Proteasome subunit beta type-7 (PRE4), Saccharomyces cerevisiae [P30657]

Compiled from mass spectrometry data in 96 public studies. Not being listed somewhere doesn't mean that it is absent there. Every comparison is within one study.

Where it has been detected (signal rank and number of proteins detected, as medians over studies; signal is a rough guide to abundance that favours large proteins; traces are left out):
- meiotic cells  #660 of 2600 (1 study)
- cultured cells  #810 of 3000 (85 studies, middle half 660 to 1100)
- colonies  #870 of 2500 (1 study)

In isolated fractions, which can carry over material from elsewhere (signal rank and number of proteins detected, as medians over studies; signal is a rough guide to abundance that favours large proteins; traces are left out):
- cultured cells, cytosol  #480 of 2600 (1 study)
- cultured cells, soluble fraction  #620 of 2700 (1 study)
- cultured cells, 1,000 g pellet  #920 of 3900 (1 study)
- cultured cells, chromatin  #1100 of 4000 (1 study)
- cultured cells, 6,000 g pellet  #1200 of 4000 (1 study)

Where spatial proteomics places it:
- proteasome  yeast cells
- proteasome catalytic subunit  yeast cells

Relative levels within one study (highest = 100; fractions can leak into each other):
- fractions of cultured cells: whole 100, crude membranes 32, carbonate-washed membranes 16, ER membranes, Rtn1 immunoisolation 13
- fractions of cultured cells: cytosol 100, 1,000 g pellet 59, 6,000 g pellet 40, 3,000 g pellet 37, down to 78,000 g pellet 20

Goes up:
- nitrogen limitation (C/N 50) vs carbon limitation — Saccharomyces cerevisiae chemostat cultures at dilution rate 0.2 per hour — 2.8× (n=2)
- nitrogen limitation (C/N 115) vs carbon limitation — Saccharomyces cerevisiae chemostat cultures at dilution rate 0.2 per hour — 3.7× (n=2)
- NatA knockout vs wild type, both grown on glycerol — BY4741 yeast cells — 1.6× (n=3)
- 12 °C vs 30 °C — Saccharomyces cerevisiae bioethanol strain Ethanol Red grown in anaerobic glucose-limited chemostats — 6.3× (n=3)
- Zeocin vs untreated, in wild-type cells — chromatin fraction of alpha-factor G1-arrested Saccharomyces cerevisiae cells — 1.3× (n=3)
- 37 °C for 60 min vs 25 °C, wild type — Saccharomyces cerevisiae cells — 2.1× (n=3)
- 10 h vs 0 h in sporulation medium — diploid SK1 budding yeast cells — 1.7× (n=3)
- spe1 deletion vs wild type, both under 6 h nitrogen starvation — Saccharomyces cerevisiae BY4741 yeast cells — 1.6× (n=4)
- desiccated and rehydrated soluble fraction vs total lysate — clarified lysate of Saccharomyces cerevisiae BY4742 cells from log-phase culture — 1.8× (n=3)
- 8 mM DTT (2 h) vs untreated — whole-cell homogenate of Saccharomyces cerevisiae (strain SSY122) cells grown in SCD medium — 1.7× (n=3)
- prior heat shock vs no heat shock, 1 h glucose starvation — haploid Saccharomyces cerevisiae cells grown in SCD medium — 2.5× (n=4)
- prior heat shock vs no heat shock, 20 h glucose starvation — haploid Saccharomyces cerevisiae cells grown in SCD medium — 2.2× (n=4)
- prior heat shock vs no heat shock, 1 h glucose starvation with antimycin A — haploid Saccharomyces cerevisiae cells grown in SCD medium — 1.6× (n=4)

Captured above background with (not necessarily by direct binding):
- HA-PUB1 WT pull-down vs background control pull-down — anti-HA pull-downs from Saccharomyces cerevisiae cell lysates — 16× (n=5)
- HA-PUB1 mutant N pull-down vs background control pull-down — anti-HA pull-downs from Saccharomyces cerevisiae cell lysates — 8.8× (n=5)
- Mcm4-GFP pull-down vs untagged control, both untreated — GFP-trap pull-downs from Saccharomyces cerevisiae W303 cells — quantified only in Mcm4-GFP, untreated (n=4)

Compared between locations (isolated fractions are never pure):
- Elo3-isolated ER membranes vs whole cell lysate — Saccharomyces cerevisiae cells expressing Elo3 bait grown in SCD complete medium — 2.5× lower (n=3)
- Rtn1-isolated ER membranes vs whole cell lysate — Saccharomyces cerevisiae cells expressing Rtn1 bait grown in SCD complete medium — 2.7× lower (n=3)

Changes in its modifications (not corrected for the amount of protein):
- S196 phosphorylation (P30657): nitrogen starvation vs exponential growth, wild type — Saccharomyces cerevisiae wild-type cells grown in synthetic dextrose complete medium — 1.6× higher (n=6)